## Protein composition of the 6-week-old wild-type mouse lens [1-265 of 2915]

Whole lenses from 6-week-old wild-type C57BL/6 mice were pooled and analysed by isobaric-tag proteomics. By this age the lens consists mostly of mature fibre cells that have lost their organelles and are filled with crystallins.

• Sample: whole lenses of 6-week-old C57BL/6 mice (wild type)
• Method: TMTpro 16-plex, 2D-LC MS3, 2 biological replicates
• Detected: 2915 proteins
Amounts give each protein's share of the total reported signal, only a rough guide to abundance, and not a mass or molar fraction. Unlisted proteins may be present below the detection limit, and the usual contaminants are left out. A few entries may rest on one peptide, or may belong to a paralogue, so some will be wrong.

| Gene | Protein | Share (%) |
| --- | --- | --- |
| Cryaa | Alpha-crystallin A chain | 31 |
| Crybb2 | Beta-crystallin B2 | 9.5 |
| Cryab | Alpha-crystallin B chain | 7.7 |
| Crygb | Gamma-crystallin B | 6 |
| Crybb1 | Beta-crystallin B1 | 5.8 |
| Cryba1 | Beta-crystallin A1 | 5.4 |
| Crygc | Gamma-crystallin C | 4.7 |
| Crybb3 | Beta-crystallin B3 | 4.4 |
| Crygs | Gamma-crystallin S | 3.4 |
| Cryga | Gamma-crystallin A | 2.6 |
| Cryge | Gamma-crystallin E | 2.3 |
| Cryba4 | Beta-crystallin A4 | 1.4 |
| Cryba2 | Beta-crystallin A2 | 1.3 |
| Crygd | Gamma-crystallin D | 1.2 |
| Fabp5 | Fatty acid-binding protein 5 | 0.73 |
| Bfsp1 | Filensin | 0.37 |
| Bfsp2 | Phakinin | 0.27 |
| Sptan1 | Spectrin alpha chain, non-erythrocytic 1 | 0.26 |
| Gapdh | Glyceraldehyde-3-phosphate dehydrogenase | 0.24 |
| Crygn | Gamma-crystallin N | 0.23 |
| Eef1a1 | Elongation factor 1-alpha 1 | 0.23 |
| Vim | Vimentin | 0.22 |
| Hspb1 | Heat shock protein beta-1 | 0.16 |
| Eno1 | Alpha-enolase | 0.16 |
| Pkm | Pyruvate kinase PKM | 0.16 |
| Tuba1a | Tubulin alpha-1A chain | 0.15 |
| Sptbn1 | Spectrin beta chain, non-erythrocytic 1 | 0.14 |
| Plec | Plectin | 0.13 |
| Actb | Actin, cytoplasmic 1 | 0.13 |
| Ipo5 | Importin-5 | 0.13 |
| Nono | Non-POU domain-containing octamer-binding protein | 0.12 |
| Hspa8 | Heat shock cognate 71 kDa protein | 0.1 |
| Ppia | Peptidyl-prolyl cis-trans isomerase A | 0.1 |
| Lgsn | Lengsin | 0.099 |
| Gsn | Gelsolin | 0.093 |
| Pgk1 | Phosphoglycerate kinase 1 | 0.09 |
| Eef2 | Elongation factor 2 | 0.086 |
| Dync1h1 | Cytoplasmic dynein 1 heavy chain 1 | 0.084 |
| Grifin | Grifin | 0.081 |
| Park7 | Parkinson disease protein 7 homolog | 0.075 |
| Uchl1 | Ubiquitin carboxyl-terminal hydrolase isozyme L1 | 0.075 |
| Pfn1 | Profilin-1 | 0.074 |
| Aldh1a1 | Aldehyde dehydrogenase 1A1 | 0.069 |
| Tkt | Transketolase | 0.068 |
| Mip | Lens fiber major intrinsic protein | 0.067 |
| Gdi2 | Rab GDP dissociation inhibitor beta | 0.063 |
| Sptb | Spectrin beta chain, erythrocytic | 0.06 |
| Cltc | Clathrin heavy chain 1 | 0.06 |
| Vcp | Transitional endoplasmic reticulum ATPase | 0.059 |
| Gstp1 | Glutathione S-transferase P 1 | 0.056 |
| Ahnak | AHNAK nucleoprotein (desmoyokin) | 0.055 |
| Sptbn2 | Spectrin beta chain | 0.054 |
| Prdx1 | Peroxiredoxin-1 | 0.053 |
| Ndrg1 | Protein NDRG1 | 0.051 |
| Rps23 | Small ribosomal subunit protein uS12 | 0.051 |
| Paics | Bifunctional phosphoribosylaminoimidazole carboxylase/phosphoribosylaminoimidazole succinocarboxamide synthetase | 0.048 |
| Gss | Glutathione synthetase | 0.047 |
| Ass1 | Argininosuccinate synthase | 0.046 |
| Tcp1 | T-complex protein 1 subunit alpha | 0.046 |
| Cct8 | T-complex protein 1 subunit theta | 0.044 |
| Cct6a | T-complex protein 1 subunit zeta | 0.041 |
| Cotl1 | Coactosin-like protein | 0.04 |
| Ldha | L-lactate dehydrogenase A chain | 0.04 |
| Acta2 | Actin, aortic smooth muscle | 0.038 |
| Hsp90aa1 | Heat shock protein HSP 90-alpha | 0.038 |
| Rps27a | Ubiquitin-ribosomal protein eS31 fusion protein | 0.037 |
| Ank2 | Ankyrin-2 | 0.037 |
| Anxa1 | Annexin A1 | 0.037 |
| Rpl5 | Large ribosomal subunit protein uL18 | 0.036 |
| Uba1 | Ubiquitin-like modifier-activating enzyme 1 | 0.035 |
| Hsp90ab1 | Heat shock protein HSP 90-beta | 0.034 |
| Aldoc | Fructose-bisphosphate aldolase C | 0.034 |
| Ywhae | 14-3-3 protein epsilon | 0.033 |
| Wdr1 | WD repeat-containing protein 1 | 0.033 |
| Dstn | Destrin | 0.032 |
| Eno3 | Beta-enolase | 0.032 |
| Kpnb1 | Importin subunit beta-1 | 0.031 |
| Pygl | Glycogen phosphorylase, liver form | 0.031 |
| Lim2 | Lens fiber membrane intrinsic protein | 0.031 |
| Ctnna2 | Catenin alpha-2 | 0.031 |
| Aldoa | Fructose-bisphosphate aldolase A | 0.03 |
| Rpl10a | Large ribosomal subunit protein uL1 | 0.03 |
| Gja8 | Gap junction alpha-8 protein | 0.03 |
| Cct2 | T-complex protein 1 subunit beta | 0.028 |
| Pgam2 | Phosphoglycerate mutase 2 | 0.027 |
| Npl | N-acetylneuraminate lyase | 0.027 |
| Gstm5 | Glutathione S-transferase Mu 5 | 0.027 |
| Dbi | Acyl-CoA-binding protein | 0.027 |
| Fasn | Fatty acid synthase | 0.026 |
| Tpi1 | Triosephosphate isomerase | 0.026 |
| Capn3 | Calpain-3 | 0.025 |
| Rpl17 | Large ribosomal subunit protein uL22 | 0.025 |
| Gpi | Glucose-6-phosphate isomerase | 0.025 |
| Rack1 | Small ribosomal subunit protein RACK1 | 0.025 |
| Pebp1 | Phosphatidylethanolamine-binding protein 1 | 0.025 |
| Cct3 | T-complex protein 1 subunit gamma | 0.025 |
| Pygm | Glycogen phosphorylase, muscle form | 0.024 |
| Ube2o | (E3-independent) E2 ubiquitin-conjugating enzyme UBE2O | 0.024 |
| Eef1g | Elongation factor 1-gamma | 0.024 |
| Flna | Filamin-A | 0.024 |
| Lgals1 | Galectin-1 | 0.024 |
| Cct7 | T-complex protein 1 subunit eta | 0.024 |
| Ctnnb1 | Catenin beta-1 | 0.023 |
| Gstm1 | Glutathione S-transferase Mu 1 | 0.023 |
| Pgam1 | Phosphoglycerate mutase 1 | 0.022 |
| Ezr | Ezrin | 0.022 |
| Ppp2r1a | Serine/threonine-protein phosphatase 2A 65 kDa regulatory subunit A alpha isoform | 0.022 |
| Eif3a | Eukaryotic translation initiation factor 3 subunit A | 0.022 |
| Eif5a | Eukaryotic translation initiation factor 5A-1 | 0.021 |
| Myh9 | Myosin-9 | 0.021 |
| Prdx5 | Peroxiredoxin-5, mitochondrial | 0.021 |
| Rplp0 | Large ribosomal subunit protein uL10 | 0.021 |
| Eif4a1 | Eukaryotic initiation factor 4A-I | 0.021 |
| Vwa5a | von Willebrand factor A domain-containing protein 5A | 0.021 |
| Dbnl | Drebrin-like protein | 0.021 |
| Npepps | Puromycin-sensitive aminopeptidase | 0.02 |
| Rps7 | Small ribosomal subunit protein eS7 | 0.02 |
| Prdx2 | Peroxiredoxin-2 | 0.02 |
| Anxa2 | Annexin A2 | 0.02 |
| Cct5 | T-complex protein 1 subunit epsilon | 0.02 |
| Fn3krp | Ketosamine-3-kinase | 0.02 |
| Actn4 | Alpha-actinin-4 | 0.02 |
| Cand1 | Cullin-associated NEDD8-dissociated protein 1 | 0.02 |
| Nap1l4 | Nucleosome assembly protein 1-like 4 | 0.02 |
| Sod1 | Superoxide dismutase [Cu-Zn] | 0.02 |
| Rpl6 | Large ribosomal subunit protein eL6 | 0.02 |
| Stip1 | Stress-induced-phosphoprotein 1 | 0.02 |
| Basp1 | Brain acid soluble protein 1 | 0.019 |
| Pgm1 | Phosphoglucomutase-1 | 0.019 |
| Nme2 | Nucleoside diphosphate kinase B | 0.019 |
| Eif4a2 | Eukaryotic initiation factor 4A-II | 0.019 |
| Psmd2 | 26S proteasome non-ATPase regulatory subunit 2 | 0.019 |
| Eprs1 | Bifunctional glutamate/proline--tRNA ligase | 0.018 |
| Rpl3 | Large ribosomal subunit protein uL3 | 0.018 |
| Rps2 | Small ribosomal subunit protein uS5 | 0.018 |
| Rps3a | Small ribosomal subunit protein eS1 | 0.018 |
| Mdh1 | Malate dehydrogenase, cytoplasmic | 0.018 |
| Rpl23a | Large ribosomal subunit protein uL23 | 0.017 |
| Iars1 | Isoleucine--tRNA ligase, cytoplasmic | 0.017 |
| Rps3 | Small ribosomal subunit protein uS3 | 0.017 |
| Arvcf | Splicing regulator ARVCF | 0.017 |
| Ywhag | 14-3-3 protein gamma | 0.017 |
| Bpnt1 | 3'(2'),5'-bisphosphate nucleotidase 1 | 0.017 |
| Hspa4 | Heat shock 70 kDa protein 4 | 0.017 |
| Ywhaz | 14-3-3 protein zeta/delta | 0.017 |
| Pdcd6ip | Programmed cell death 6-interacting protein | 0.017 |
| Usp9x | Ubiquitin carboxyl-terminal hydrolase 9X | 0.017 |
| Aldh7a1 | Alpha-aminoadipic semialdehyde dehydrogenase | 0.016 |
| Anxa6 | Annexin A6 | 0.016 |
| Hspa5 | Endoplasmic reticulum chaperone BiP | 0.016 |
| Rpl7a | Large ribosomal subunit protein eL8 | 0.016 |
| Carhsp1 | Calcium-regulated heat stable protein 1 | 0.016 |
| Nap1l1 | Nucleosome assembly protein 1-like 1 | 0.016 |
| Eif3b | Eukaryotic translation initiation factor 3 subunit B | 0.015 |
| Psmc3 | 26S proteasome regulatory subunit 6A | 0.015 |
| Ywhah | 14-3-3 protein eta | 0.015 |
| Pakap | PALM2-AKAP2 fusion protein | 0.015 |
| Glo1 | Lactoylglutathione lyase | 0.015 |
| Dars1 | Aspartate--tRNA ligase, cytoplasmic | 0.015 |
| Akr1b1 | Aldo-keto reductase family 1 member B1 | 0.015 |
| Myo1b | Unconventional myosin-Ib | 0.014 |
| Cct4 | T-complex protein 1 subunit delta | 0.014 |
| Rpl18a | Large ribosomal subunit protein eL20 | 0.014 |
| Adh5 | Alcohol dehydrogenase class-3 | 0.014 |
| Yars1 | Tyrosine--tRNA ligase, cytoplasmic | 0.014 |
| Psma2 | Proteasome subunit alpha type-2 | 0.014 |
| Rpl23 | Large ribosomal subunit protein uL14 | 0.014 |
| Psat1 | Phosphoserine aminotransferase | 0.014 |
| Cops4 | COP9 signalosome complex subunit 4 | 0.013 |
| Tppp3 | Tubulin polymerization-promoting protein family member 3 | 0.013 |
| Ube2n | Ubiquitin-conjugating enzyme E2 N | 0.013 |
| Rps4x | Small ribosomal subunit protein eS4 | 0.013 |
| Tpt1 | Translationally-controlled tumor protein | 0.013 |
| Gclc | Glutamate--cysteine ligase catalytic subunit | 0.013 |
| Eif2s3x | Eukaryotic translation initiation factor 2 subunit 3, X-linked | 0.013 |
| Atp5f1b | ATP synthase F(1) complex catalytic subunit beta, mitochondrial | 0.013 |
| Tdrd7 | Tudor domain-containing protein 7 | 0.013 |
| Cars1 | Cysteine--tRNA ligase, cytoplasmic | 0.013 |
| Idh2 | Isocitrate dehydrogenase [NADP], mitochondrial | 0.013 |
| Psma6 | Proteasome subunit alpha type-6 | 0.013 |
| Rps10 | Small ribosomal subunit protein eS10 | 0.013 |
| Rnh1 | Ribonuclease inhibitor | 0.013 |
| Eif5b | Eukaryotic translation initiation factor 5B | 0.013 |
| Atp5f1a | ATP synthase F(1) complex subunit alpha, mitochondrial | 0.013 |
| Psmb3 | Proteasome subunit beta type-3 | 0.013 |
| Ran | GTP-binding nuclear protein Ran | 0.013 |
| Ckb | Creatine kinase B-type | 0.012 |
| Synm | Synemin | 0.012 |
| Ddb1 | DNA damage-binding protein 1 | 0.012 |
| Rpl30 | Large ribosomal subunit protein eL30 | 0.012 |
| H4c1 | Histone H4 | 0.012 |
| Eif2s1 | Eukaryotic translation initiation factor 2 subunit 1 | 0.012 |
| Actn1 | Alpha-actinin-1 | 0.012 |
| Rpl7 | Large ribosomal subunit protein uL30 | 0.012 |
| Idh1 | Isocitrate dehydrogenase [NADP] cytoplasmic | 0.012 |
| Pgd | 6-phosphogluconate dehydrogenase, decarboxylating | 0.012 |
| Otub1 | Ubiquitin thioesterase OTUB1 | 0.012 |
| Prkar1a | cAMP-dependent protein kinase type I-alpha regulatory subunit | 0.012 |
| Myo6 | Unconventional myosin-VI | 0.012 |
| Dpysl2 | Dihydropyrimidinase-related protein 2 | 0.012 |
| Rps19 | Small ribosomal subunit protein eS19 | 0.012 |
| Tubb5 | Tubulin beta-5 chain | 0.012 |
| Psmc4 | 26S proteasome regulatory subunit 6B | 0.012 |
| Phgdh | D-3-phosphoglycerate dehydrogenase | 0.012 |
| Caprin2 | Caprin-2 | 0.012 |
| Pdia6 | Protein disulfide-isomerase A6 | 0.012 |
| Lars1 | Leucine--tRNA ligase, cytoplasmic | 0.011 |
| Sars1 | Serine--tRNA ligase, cytoplasmic | 0.011 |
| Pabpc1 | Polyadenylate-binding protein 1 | 0.011 |
| Epb41 | Protein 4.1 | 0.011 |
| Esd | S-formylglutathione hydrolase | 0.011 |
| Hsp90b1 | Endoplasmin | 0.011 |
| Naca | Nascent polypeptide-associated complex subunit alpha, muscle-specific form | 0.011 |
| Eml2 | Echinoderm microtubule-associated protein-like 2 | 0.011 |
| Gpd1l | Glycerol-3-phosphate dehydrogenase 1-like protein | 0.011 |
| Capn2 | Calpain-2 catalytic subunit | 0.011 |
| Cfl1 | Cofilin-1 | 0.011 |
| Pdia3 | Protein disulfide-isomerase A3 | 0.011 |
| Anxa3 | Annexin A3 | 0.011 |
| Aldh1a7 | Aldehyde dehydrogenase, cytosolic 1 | 0.011 |
| Hmox1 | Heme oxygenase 1 | 0.011 |
| Psma1 | Proteasome subunit alpha type-1 | 0.011 |
| Rac1 | Ras-related C3 botulinum toxin substrate 1 | 0.011 |
| Nme1 | Nucleoside diphosphate kinase A | 0.011 |
| Rps17 | Small ribosomal subunit protein eS17 | 0.011 |
| Ppa1 | Inorganic pyrophosphatase | 0.011 |
| Ppib | Peptidyl-prolyl cis-trans isomerase B | 0.011 |
| Kif1a | Kinesin-like protein KIF1A | 0.011 |
| Add2 | Beta-adducin | 0.011 |
| Mtap | S-methyl-5'-thioadenosine phosphorylase | 0.011 |
| Macf1 | Microtubule-actin cross-linking factor 1, isoforms 1/2/3/4 | 0.011 |
| P4hb | Protein disulfide-isomerase | 0.011 |
| Pgm5 | Phosphoglucomutase-like protein 5 | 0.011 |
| Epb41l2 | Band 4.1-like protein 2 | 0.011 |
| Eif5 | Eukaryotic translation initiation factor 5 | 0.011 |
| Glod4 | Glyoxalase domain-containing protein 4 | 0.011 |
| Etf1 | Eukaryotic peptide chain release factor subunit 1 | 0.01 |
| Pfkl | ATP-dependent 6-phosphofructokinase, liver type | 0.01 |
| Psmd1 | 26S proteasome non-ATPase regulatory subunit 1 | 0.01 |
| Hnrnpu | Heterogeneous nuclear ribonucleoprotein U | 0.01 |
| Eif3c | Eukaryotic translation initiation factor 3 subunit C | 0.01 |
| Rpl4 | Large ribosomal subunit protein uL4 | 0.01 |
| Rdx | Radixin | 0.01 |
| Map4 | Microtubule-associated protein 4 | 0.01 |
| Rpl24 | Large ribosomal subunit protein eL24 | 0.01 |
| Xpo1 | Exportin-1 | 0.01 |
| Psmc1 | 26S proteasome regulatory subunit 4 | 0.0099 |
| Myh10 | Myosin-10 | 0.0099 |
| Tjp1 | Tight junction protein 1 | 0.0099 |
| Blmh | Bleomycin hydrolase | 0.0099 |
| Nckap1 | Nck-associated protein 1 | 0.0098 |
| Hspa9 | Stress-70 protein, mitochondrial | 0.0098 |
| Gpd1 | Glycerol-3-phosphate dehydrogenase [NAD(+)], cytoplasmic | 0.0097 |
| Cryz | Quinone oxidoreductase | 0.0096 |
| Psmd13 | 26S proteasome non-ATPase regulatory subunit 13 | 0.0096 |
| Cops2 | COP9 signalosome complex subunit 2 | 0.0095 |
| Pdia4 | Protein disulfide-isomerase A4 | 0.0095 |
| Pdlim1 | PDZ and LIM domain protein 1 | 0.0095 |
| Prep | Prolyl endopeptidase | 0.0094 |
| Stat1 | Signal transducer and activator of transcription 1 | 0.0094 |
| Lap3 | Cytosol aminopeptidase | 0.0094 |
| Serbp1 | SERPINE1 mRNA-binding protein 1 | 0.0093 |
| Flnb | Filamin-B | 0.0093 |
| Rpl8 | Large ribosomal subunit protein uL2 | 0.0092 |
| Rpl31 | Large ribosomal subunit protein eL31 | 0.0092 |

Beta-B2 crystallin is now second only to alpha-A crystallin, and alpha-B crystallin is also prominent. Lens-enriched non-crystallin proteins such as lengsin, grifin, filensin, phakinin and MIP (aquaporin-0) appear among the most abundant proteins.